MRPS23, Small ribosomal subunit protein mS23, Bos taurus

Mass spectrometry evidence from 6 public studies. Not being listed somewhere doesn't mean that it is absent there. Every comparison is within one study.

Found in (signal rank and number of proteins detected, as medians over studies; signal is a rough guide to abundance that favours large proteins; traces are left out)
• blastocyst | rank 1000 of 2000 (1 study)
• MDBK cells (Bos taurus with Caprine alphaherpesvirus 1) | rank 1400 of 3100 (1 study)
• MDBK cells | rank 1400 of 3100 (1 study)
• testis | rank 1900 of 4400 (1 study)
• kidney | rank 2300 of 5200 (1 study)
• myoblasts | rank 2300 of 4800 (1 study)

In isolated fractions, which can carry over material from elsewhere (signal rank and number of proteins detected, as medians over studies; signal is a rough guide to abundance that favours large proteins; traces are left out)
• heart, mitochondria | rank 570 of 3500 (1 study)